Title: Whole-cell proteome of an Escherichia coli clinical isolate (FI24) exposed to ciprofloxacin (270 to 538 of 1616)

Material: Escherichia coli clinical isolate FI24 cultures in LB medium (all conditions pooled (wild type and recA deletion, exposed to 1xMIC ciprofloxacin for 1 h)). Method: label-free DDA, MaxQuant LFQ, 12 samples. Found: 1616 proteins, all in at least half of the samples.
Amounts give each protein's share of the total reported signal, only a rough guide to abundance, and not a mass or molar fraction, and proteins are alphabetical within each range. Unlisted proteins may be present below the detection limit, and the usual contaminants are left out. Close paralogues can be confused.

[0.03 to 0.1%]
acnB (Bifunctional aconitate hydratase 2/2-methylisocitrate dehydratase); acrA (Multidrug efflux RND transporter periplasmic adaptor subunit AcrA); argS (Arginine--tRNA ligase); asnA (Aspartate--ammonia ligase); atpB (F0F1 ATP synthase subunit A); atpF (F0F1 ATP synthase subunit B); bamA (Outer membrane protein assembly factor BamA); bamD (Outer membrane protein assembly factor BamD); bioD (ATP-dependent dethiobiotin synthetase BioD); btsT (Pyruvate/proton symporter BtsT); btuB (TonB-dependent vitamin B12 receptor BtuB); cdd (Cytidine deaminase); csrA (Carbon storage regulator CsrA); cysK (Cysteine synthase A); cysS (Cysteine--tRNA ligase); dacA (D-alanyl-D-alanine carboxypeptidase DacA); degP (Serine endoprotease DegP).
deoA (Thymidine phosphorylase); dinI (DNA damage-inducible protein I); dmsA (Dimethylsulfoxide reductase subunit A); dsbA (Thiol:disulfide interchange protein DsbA); ECFI24_03171 (oxidase involved in cellulose synthesis); elbB (Isoprenoid biosynthesis glyoxalase ElbB); emrR (Multidrug efflux transporter EmrAB transcriptional repressor EmrR); erpA (Iron-sulfur cluster insertion protein ErpA); FAZ83_00715 (Aspartate-semialdehyde dehydrogenase); FAZ83_00810 (Phosphodiesterase); FAZ83_00875 (NADH-quinone oxidoreductase subunit B); FAZ83_01265 (Periplasmic nitrate reductase subunit alpha); FAZ83_01350 (DUF1414 domain-containing protein); FAZ83_01445 (Fused PTS fructose transporter subunit IIA/HPr protein); FAZ83_01465 (Pseudouridine-5-phosphate glycosidase); FAZ83_03200 (Adenosine deaminase); FAZ83_03245 (DUF945 domain-containing protein).
FAZ83_03295 (DUF1471 domain-containing protein); FAZ83_04330 (DUF883 domain-containing protein); FAZ83_04395 (Enamine/imine deaminase); FAZ83_04595 (N-acetyltransferase); FAZ83_04735; FAZ83_04755 (Octaprenyl-diphosphate synthase); FAZ83_05055 (Oxidoreductase); FAZ83_05485 (NADP(H)-dependent aldo-keto reductase); FAZ83_06020 (Oxidative stress defense protein); FAZ83_06165 (XTP/dITP diphosphatase); FAZ83_06795 (Carbonate dehydratase); FAZ83_06800 (Hypoxanthine phosphoribosyltransferase); FAZ83_08235 (Ribonuclease III); FAZ83_08310 (tRNA/rRNA methyltransferase); FAZ83_09865 (Oligoribonuclease); FAZ83_10045 (DUF493 family protein); FAZ83_11045 (Hsp33 family molecular chaperone HslO).
FAZ83_11120 (Ribulose-phosphate 3-epimerase); FAZ83_11125 (Phosphoglycolate phosphatase); FAZ83_12020 (Addiction module toxin, GnsA/GnsB family); FAZ83_12125 (CoA-binding protein); FAZ83_12310 (Aspartate/tyrosine/aromatic aminotransferase); FAZ83_12365 (Protein YcaR); FAZ83_12400 ((D)CMP kinase); FAZ83_14195 (Peptidylprolyl isomerase C); FAZ83_14545 (NAD(P)H-flavin reductase); FAZ83_14980 (Ribonuclease E); FAZ83_15400 (ABC-F family ATPase); FAZ83_16065 (2-iminobutanoate/2-iminopropanoate deaminase); FAZ83_16505 (U32 family peptidase); FAZ83_16595 (Uridine kinase); FAZ83_18435 (DUF2766 domain-containing protein); FAZ83_19340 (dUTP diphosphatase); FAZ83_19380 (Guanylate kinase).
FAZ83_20160 (DUF2498 family protein); FAZ83_21035 (Threonylcarbamoyl-AMP synthase); FAZ83_21155 (6-phosphogluconolactonase); FAZ83_21835 (YihA family ribosome biogenesis GTP-binding protein); FAZ83_23545 (L-threonine 3-dehydrogenase); FAZ83_23645 (Alpha-D-glucose phosphate-specific phosphoglucomutase); fdhE (Formate dehydrogenase accessory protein FdhE); fdnG (Formate dehydrogenase-N subunit alpha); fepA (Siderophore enterobactin receptor FepA); fhuA (Ferrichrome porin FhuA); fkpB (FKBP-type peptidyl-prolyl cis-trans isomerase); ftsH (ATP-dependent zinc metalloprotease FtsH); ftsY (Signal recognition particle-docking protein FtsY); fur (Ferric iron uptake transcriptional regulator); galF (UTP--glucose-1-phosphate uridylyltransferase GalF); glmM (Phosphoglucosamine mutase); glmU (Bifunctional UDP-N-acetylglucosamine diphosphorylase/glucosamine-1-phosphate N-acetyltransferase GlmU).
glnS (Glutamine--tRNA ligase); gloA (Lactoylglutathione lyase); glyQ (Glycine--tRNA ligase subunit alpha); grxC (Glutaredoxin 3); gshB (Glutathione synthase); guaA (Glutamine-hydrolyzing GMP synthase); guaC (GMP reductase); gyrA (DNA topoisomerase (ATP-hydrolyzing) subunit A); gyrB (DNA topoisomerase (ATP-hydrolyzing) subunit B); hemB (Porphobilinogen synthase); hemC (Hydroxymethylbilane synthase); hemL (Glutamate-1-semialdehyde-2,1-aminomutase); hemX (Uroporphyrinogen-III C-methyltransferase); hflC (Protease modulator HflC); hflK (FtsH protease activity modulator HflK); hinT (Purine nucleoside phosphoramidase); hisS (Histidine--tRNA ligase).
hldE (Bifunctional D-glycero-beta-D-manno-heptose-7-phosphate kinase/D-glycero-beta-D-manno-heptose 1-phosphate adenylyltransferase HldE); hscA (Fe-S protein assembly chaperone HscA); hslV (ATP-dependent protease subunit HslV); hxpB (Hexitol phosphatase HxpB); hybC (Hydrogenase 2 large subunit); hybO (Hydrogenase 2 small subunit); ileS (Isoleucine--tRNA ligase); kdsB (3-deoxy-manno-octulosonate cytidylyltransferase); kdsC (3-deoxy-manno-octulosonate-8-phosphatase KdsC); ldtB (L,D-transpeptidase); leuS (Leucine--tRNA ligase); lipA (Lipoyl synthase); lptB (LPS export ABC transporter ATP-binding protein); lpxA (Acyl-ACP--UDP-N-acetylglucosamine O-acyltransferase); malP (Maltodextrin phosphorylase); map (Type I methionyl aminopeptidase); mdoG (Glucans biosynthesis protein MdoG).
menB (1,4-dihydroxy-2-naphthoyl-CoA synthase); menE (O-succinylbenzoate--CoA ligase); metG (Methionine--tRNA ligase); metJ (Met regulon transcriptional regulator MetJ); mlaB (Lipid asymmetry maintenance protein MlaB); mnmE (tRNA uridine-5-carboxymethylaminomethyl(34) synthesis GTPase MnmE); moaB (Molybdenum cofactor biosynthesis protein B); modA (Molybdate ABC transporter substrate-binding protein); mpl (UDP-N-acetylmuramate:L-alanyl-gamma-D-glutamyl-meso-diaminopimelate ligase); mrcB (Bifunctional glycosyl transferase/transpeptidase); murA (UDP-N-acetylglucosamine 1-carboxyvinyltransferase); nagB (Glucosamine-6-phosphate deaminase); nikA (Nickel ABC transporter, nickel/metallophore periplasmic binding protein); nrdA (Ribonucleoside-diphosphate reductase subunit alpha); nuoC (NADH-quinone oxidoreductase subunit C/D); nuoF (NADH-quinone oxidoreductase subunit NuoF); nusA (Transcription termination/antitermination protein NusA).
odhB (2-oxoglutarate dehydrogenase complex dihydrolipoyllysine-residue succinyltransferase); ompR (Two-component system response regulator OmpR); oxyR (DNA-binding transcriptional regulator OxyR); pdxJ (Pyridoxine 5-phosphate synthase); pepA (Leucyl aminopeptidase); pepE (Dipeptidase PepE); pepQ (Xaa-Pro dipeptidase); pfkA (6-phosphofructokinase); polA (DNA polymerase I); potD (Spermidine/putrescine ABC transporter substrate-binding protein PotD); ppiA (Peptidylprolyl isomerase A); ppiD (Peptidylprolyl isomerase); prfC (Peptide chain release factor 3); prlC (Oligopeptidase A); proQ (RNA chaperone ProQ); pspE (Thiosulfate sulfurtransferase PspE); purB (Adenylosuccinate lyase).
pyrF (Orotidine-5-phosphate decarboxylase); queA (tRNA preQ1(34) S-adenosylmethionine ribosyltransferase-isomerase QueA); raiA (Ribosome-associated translation inhibitor RaiA); rbfA (30S ribosome-binding factor RbfA); rcsB (Transcriptional regulator RcsB); rfbA (Glucose-1-phosphate thymidylyltransferase RfbA); rfbB (dTDP-glucose 4,6-dehydratase); rfbD (dTDP-4-dehydrorhamnose reductase); rimM (Ribosome maturation factor RimM); rimO (30S ribosomal protein S12 methylthiotransferase RimO); rlmI (23S rRNA (Cytosine(1962)-C(5))-methyltransferase RlmI); rluB (23S rRNA pseudouridine(2605) synthase RluB); rpmH (50S ribosomal protein L34); rraA (Ribonuclease E activity regulator RraA); rraB (Ribonuclease E inhibitor RraB); rsfS (Ribosome silencing factor); rsmA (16S rRNA (Adenine(1518)-N(6)/adenine(1519)-N(6))-dimethyltransferase RsmA).
rsmC (16S rRNA (Guanine(1207)-N(2))-methyltransferase RsmC); sdaA (L-serine ammonia-lyase); secA (Preprotein translocase subunit SecA); serC (3-phosphoserine/phosphohydroxythreonine transaminase); sodA (Superoxide dismutase); speA (Biosynthetic arginine decarboxylase); speD (Adenosylmethionine decarboxylase); srmB (ATP-dependent RNA helicase SrmB); surA (Peptidylprolyl isomerase SurA); tdcD (Propionate kinase); tdcG (L-serine ammonia-lyase); thyA (Thymidylate synthase); trmB (tRNA (Guanosine(46)-N7)-methyltransferase TrmB); trxA (Thioredoxin TrxA); tyrS (Tyrosine--tRNA ligase); ucpA (SDR family oxidoreductase UcpA); uspA (Universal stress protein UspA).
uxuA (Mannonate dehydratase); valS (Valine--tRNA ligase); wrbA (NAD(P)H:quinone oxidoreductase); xthA (Exodeoxyribonuclease III); ydfG (Bifunctional NADP-dependent 3-hydroxy acid dehydrogenase/3-hydroxypropionate dehydrogenase YdfG); yeiP (Elongation factor P-like protein YeiP); ygiW (OB fold stress tolerance protein YgiW); zapA (Cell division protein ZapA); zwf (Glucose-6-phosphate dehydrogenase).

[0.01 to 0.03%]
apbC (Iron-sulfur cluster carrier protein ApbC); aroC (Chorismate synthase); arsC (Arsenate reductase (Glutaredoxin)); asd (Aspartate-semialdehyde dehydrogenase); coaBC (Bifunctional phosphopantothenoylcysteine decarboxylase/phosphopantothenate--cysteine ligase CoaBC); cpxR (Envelope stress response regulator transcription factor CpxR); cyaY (Iron donor protein CyaY); dcrB (Phage sensitivity protein DcrB); degQ (Serine endoprotease DegQ); dhaL (Dihydroxyacetone kinase ADP-binding subunit DhaL); FAZ83_01960 (YebC/PmpR family DNA-binding transcriptional regulator); FAZ83_02400 (D-hexose-6-phosphate mutarotase); FAZ83_02475 (NAD(P)H nitroreductase); FAZ83_06205 (Oxidative damage protection protein); FAZ83_06705 (RNA polymerase-binding transcription factor DksA); FAZ83_07400 (Molybdopterin adenylyltransferase); FAZ83_08375 (C-lysozyme inhibitor); FAZ83_09270 (Glycerol-3-phosphate 1-O-acyltransferase); FAZ83_09655 (Class I fumarate hydratase); FAZ83_11560 (Glutamate decarboxylase); FAZ83_11780 (Bifunctional glyoxylate/hydroxypyruvate reductase B); FAZ83_14675 (Iron uptake system protein EfeO); FAZ83_15875 (FKBP-type peptidyl-prolyl cis-trans isomerase); FAZ83_16750 (Uncharacterized protein); FAZ83_17125 (YebC/PmpR family DNA-binding transcriptional regulator).
FAZ83_17915 (Glucan biosynthesis protein); FAZ83_19355 (Ribonuclease PH); FAZ83_19360 (YicC family protein); FAZ83_20305 (Peptide ABC transporter substrate-binding protein); FAZ83_21130 (Putative acyl-CoA thioester hydrolase); FAZ83_23335 (Bacterioferritin); FAZ83_24170 (Alpha/beta hydrolase); FAZ83_24175 (NADH dehydrogenase); fecA (Fe(3+) dicitrate transport protein FecA); fldA (Flavodoxin FldA); fnr (Fumarate/nitrate reduction transcriptional regulator Fnr); folD (Bifunctional methylenetetrahydrofolate dehydrogenase/methenyltetrahydrofolate cyclohydrolase FolD); glnQ (Glutamine ABC transporter ATP-binding protein GlnQ); gorA (Glutathione-disulfide reductase); gstA (Glutathione transferase GstA); hybA (Hydrogenase 2 operon protein HybA); ispG (Flavodoxin-dependent (E)-4-hydroxy-3-methylbut-2-enyl-diphosphate synthase); lepA (Elongation factor 4); lolA (Outer membrane lipoprotein chaperone LolA); metQ (Methionine ABC transporter substrate-binding lipoprotein MetQ); mtlD (Mannitol-1-phosphate 5-dehydrogenase); nadE (Ammonia-dependent NAD(+) synthetase); narL (Two-component system response regulator NarL); ompX (Outer membrane protein OmpX); panC (Pantoate--beta-alanine ligase).
prmA (50S ribosomal protein L11 methyltransferase); prmB (50S ribosomal protein L3 N(5)-glutamine methyltransferase); ptsN (PTS IIA-like nitrogen regulatory protein PtsN); rapA (RNA polymerase-associated protein RapA); rbsK (Ribokinase); rhlB (ATP-dependent RNA helicase RhlB); rhlE (ATP-dependent RNA helicase RhlE); rihA (Pyrimidine-specific ribonucleoside hydrolase RihA); rlmB (23S rRNA (Guanosine(2251)-2-O)-methyltransferase RlmB); rluD (23S rRNA pseudouridine(1911/1915/1917) synthase RluD); rsmG (16S rRNA (Guanine(527)-N(7))-methyltransferase RsmG); rsmH (16S rRNA (Cytosine(1402)-N(4))-methyltransferase RsmH); sdhE (FAD assembly factor SdhE); slyA (Transcriptional regulator SlyA); sucA (2-oxoglutarate dehydrogenase E1 component); sucD (Succinate--CoA ligase subunit alpha); tgt (tRNA guanosine(34) transglycosylase Tgt); treC (Alpha,alpha-phosphotrehalase); uspD (Universal stress protein UspD); ydcY (DUF2526 domain-containing protein); yejK (Nucleoid-associated protein YejK); ygfZ (tRNA-modifying protein YgfZ); zapD (Cell division protein ZapD).